== Adgrg1 (Adhesion G-protein coupled receptor G1), Rattus norvegicus [Q8K3V3] ==

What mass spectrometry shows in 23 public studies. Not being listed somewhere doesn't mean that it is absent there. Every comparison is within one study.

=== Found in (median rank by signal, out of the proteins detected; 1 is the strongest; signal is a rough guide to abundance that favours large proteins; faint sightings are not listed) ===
- astrocytes	rank 910 of 3700 (1 study)
- lateral septum	rank 1600 of 3800 (1 study)
- urine	rank 1200 of 1900 (1 study)
- medial amygdala	rank 2100 of 4500 (1 study)
- frontal cortex	rank 2600 of 6700 (1 study)
- hippocampus	rank 2800 of 6800 (4 studies, 2400 to 3500)
- spinal cord	rank 2500 of 4900 (3 studies, 1700 to 3300)
- kidney	rank 3100 of 6200 (4 studies, 1900 to 3900)
- cortical neurons	rank 2700 of 4700 (1 study)
- cerebellar white matter	rank 2700 of 4900 (1 study)
- medial prefrontal cortex	rank 3000 of 4500 (1 study)
- kidney tubules	rank 3600 of 5900 (1 study)
- neurointermediate lobe of pituitary	rank 4900 of 7800 (1 study)
- INS-1E cells	rank 6300 of 10000 (1 study)

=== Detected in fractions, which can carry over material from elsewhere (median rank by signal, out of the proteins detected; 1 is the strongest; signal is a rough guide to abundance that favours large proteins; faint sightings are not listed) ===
- cortical neurons, cell surface	rank 200 of 830 (1 study)
- frontal cortex, synaptosomes	rank 1800 of 6700 (1 study)

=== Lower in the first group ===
- 1 day of differentiation vs undifferentiated myoblasts — membrane-enriched fraction of rat L6 myoblast cell line differentiated into myotubes — 1.4× (n=3)
- 3 days of differentiation vs undifferentiated myoblasts — membrane-enriched fraction of rat L6 myoblast cell line differentiated into myotubes — 2.9× (n=3)
- 7-day myotubes vs undifferentiated myoblasts — membrane-enriched fraction of rat L6 myoblast cell line differentiated into myotubes — 3.2× (n=3)

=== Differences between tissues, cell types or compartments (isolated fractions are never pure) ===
- membrane fraction vs total lysate — Rattus norvegicus INS-1E cells — 1.7× higher (n=3)